Title: NGFI-A-binding protein 1 (Nab1), Mus musculus

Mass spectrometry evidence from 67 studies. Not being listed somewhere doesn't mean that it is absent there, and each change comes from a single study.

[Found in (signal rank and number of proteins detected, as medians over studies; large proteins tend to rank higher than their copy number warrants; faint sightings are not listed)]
Th17 cells; #1800 of 6000 (1 study)
lymph node T cells; #2700 of 7000 (1 study)
mast cells; #2700 of 6600 (1 study)
glomerulus; #2800 of 6300 (1 study)
mIMCD3 cells; #2800 of 5500 (1 study)
microglia; #3000 of 6300 (3 studies, 2800 to 5600)
kidney glomerulus; #3700 of 8800 (1 study)
glomeruli; #3900 of 9700 (1 study)
testis; #3800 of 8900 (2 studies, 3700 to 3900)
bone marrow-derived macrophages; #3700 of 7800 (3 studies, 3600 to 4400)
lung; #3900 of 8400 (3 studies, 3800 to 6700)
natural killer cells; #2900 of 4600 (2 studies, 2800 to 3000)
B cells; #3800 of 7500 (1 study)
spermatogonia; #3900 of 7300 (1 study)
MEF cells; #3300 of 5100 (1 study)
spinal cord stem cell cultures; #4100 of 7700 (1 study)
Th2 cells; #4000 of 7200 (2 studies, 3800 to 4200)
CD4+ T cells; #4000 of 7200 (4 studies, 2900 to 4500)
CD8+ T cells; #3900 of 6800 (5 studies, 3300 to 4200)
MH22a cells; #3800 of 6300 (1 study)
liver; #4000 of 6800 (2 studies, 3100 to 4800)
MutuDC cells; #3900 of 6400 (1 study)
cardiac outflow tract; #3800 of 6200 (1 study)
bone marrow inflammatory monocytes; #4000 of 6700 (1 study)
NIH-3T3 cells; #3800 of 5700 (1 study)
tenocytes; #4000 of 6200 (1 study)
astrocytes; #4200 of 6200 (1 study)
embryonic fibroblasts; #4800 of 7700 (3 studies, 3500 to 5800)
podocytes; #4800 of 7400 (1 study)
C2C12 cells; #4800 of 7200 (1 study)
IMG microglial cells; #5300 of 8300 (1 study)
Hepa 1-6 cells; #5200 of 7800 (1 study)
visceral adipose tissue; #5600 of 8700 (1 study)
subcutaneous adipose tissue; #5600 of 8700 (1 study)
hepatoma cells; #5800 of 8600 (1 study)

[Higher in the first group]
primary B cells from mouse lymph nodes; activated vs naive: quantified only in Activated control (n=3)
CD19+ B cells sorted from lymph nodes of adult C57BL/6 mice; LPS and IL-4 (24 h) vs naive: 2-fold (n=3)
B cells purified from lymph nodes of adult C57BL/6 mice; anti-CD40 (40 h) vs naive: 3-fold (n=3)
B cells purified from lymph nodes of adult C57BL/6 mice; anti-CD40 + IL-4 (40 h) vs naive: 5.7-fold (n=3)
B cells purified from lymph nodes of adult C57BL/6 mice; anti-IgM (40 h) vs naive: 5.7-fold (n=3)
B cells purified from lymph nodes of adult C57BL/6 mice; anti-IgM + anti-CD40 (40 h) vs naive: 8-fold (n=3); this study has 2 more such comparisons
EpCAM+ colonic epithelial cells sorted from distal colon of C57BL/6 mice; wild-type C. rodentium-attached cells (6 dpi) vs uninfected: 2.3-fold (n=3)
EpCAM+ colonic epithelial cells sorted from distal colon of C57BL/6 mice; CRM12 C. rodentium-attached cells (6 dpi) vs uninfected: 2-fold (n=3)
in vitro activated cytotoxic T lymphocytes from mouse, maintained in IL-2; 4.5 h anti-CD3 restimulation vs IL-2 only, wild type: 2-fold (n=4)
in vitro activated cytotoxic T lymphocytes from mouse, maintained in IL-2; 4.5 h anti-CD3 restimulation vs IL-2 only, Usp30 knockout: 2.3-fold (n=4)
mouse embryonic fibroblasts and early iPSC colonies during reprogramming with Yamanaka factors; day 3 vs day 0 of reprogramming, wild-type: 1.9-fold (n=3)
mouse embryonic fibroblasts and early iPSC colonies during reprogramming with Yamanaka factors; day 3 vs day 0 of reprogramming, CYLD-deficient: 1.6-fold (n=3)
intestinal epithelial cells isolated from the colon of mice; wild-type Citrobacter rodentium infection vs uninfected: 1.7-fold (n=2)
mouse MBEC4 brain microvascular endothelial cells; GCN2iB vs DMSO, in normal arginine medium: 1.6-fold (n=3)
mouse RAW264.7 macrophage cell line; IFN-γ and LPS (24 h) vs untreated: quantified only in M1 IFN-γ+LPS (n=3, technical repeats)
sorted male germ cells from mouse testis; zygotene vs leptotene spermatocytes: 8.5-fold (n=3)
spleen of C57BL/6J mice; 4 weeks vs 1 week of age: 2.4-fold (n=10)

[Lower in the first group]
brain of C57BL/6J mice; 4 weeks vs 1 week of age: 2-fold (n=9)
in vitro activated cytotoxic T lymphocytes from mouse, maintained in IL-2; cycloheximide vs none, during 4.5 h anti-CD3 restimulation, wild type: 2.1-fold (n=4)
in vitro activated cytotoxic T lymphocytes from mouse, maintained in IL-2; cycloheximide vs none, during 4.5 h anti-CD3 restimulation, Usp30 knockout: 2.5-fold (n=4)
immortalized mouse macrophages with CRISPR MARCKS knockout; LPS (6 h) vs untreated, in MARCKS knockout cells: 3.2-fold (n=3)
kidney of C57BL/6J mice; 4 weeks vs 1 week of age: quantified only in 1 week (n=10)
Lin-negative leukemia stem cells sorted from spleens of leukemic mice; Slc6a6 (TauT) knockout vs wild type: 2.2-fold (n=5)
mouse embryonic fibroblast (MEF) cells; osmotic stress (sucrose 450 mosm/L, 24 h) vs control medium, both mock transfected: 3.5-fold (n=5)
mouse embryonic fibroblast (MEF) cells; osmotic stress (sucrose 450 mosm/L, 24 h) vs control medium, both Bpgm knockdown: 2.8-fold (n=5)
allograft tumors of mouse melanoma cells grown in C57BL/6 mice; Ndufs4 knockout vs non-targeting control: 1.4-fold (n=4)
sorted male germ cells from mouse testis; early pachytene vs zygotene spermatocytes: 4.4-fold (n=3)
splenic B cells from adult C57BL/6J mice; fluvastatin pre-treatment vs none, both LPS + IL-4 in normal medium: 1.7-fold (n=4)

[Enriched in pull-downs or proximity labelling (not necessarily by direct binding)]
anti-HA pull-downs from mouse B3 pre-B cells; HA-IKZF1 wild-type pull-down vs control cells pull-down: quantified only in IKZF1 wild type (n=3)
streptavidin pull-downs of biotinylated proteins from S-phase synchronized mouse NIH3T3 cells; MCM2-TurboID pull-down vs control: quantified only in MCM2 (n=2)

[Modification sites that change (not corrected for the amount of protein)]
S327 phosphorylation (Q61122): mouse 3T3-L1 adipocytes differentiated in culture; TNF vs untreated, both insulin-stimulated: 1.8-fold higher (n=4)
S327 phosphorylation (Q61122): cortex of 4-6 week-old mice; TrkC D240A;D242A knock-in vs wild type: 1.3-fold higher (n=4)
S327 phosphorylation (Q61122): mouse NMuMG mammary epithelial cells stably expressing the indicated construct; Fgfr2 lacking exon 18 vs full-length Fgfr2: 1.5-fold lower (n=4)
S401 phosphorylation (Q61122): quiescent primary lung fibroblasts from mice, grown to confluence in culture; 32 °C vs 37 °C, both in 350 mOsm/l medium: 1.6-fold higher (n=2)
S405 phosphorylation (Q61122): mouse embryonic stem cells (E14TG2a) differentiated towards epiblast-like cells; 6 h of epiblast-like cell induction vs untreated: quantified only in 6 h (n=4)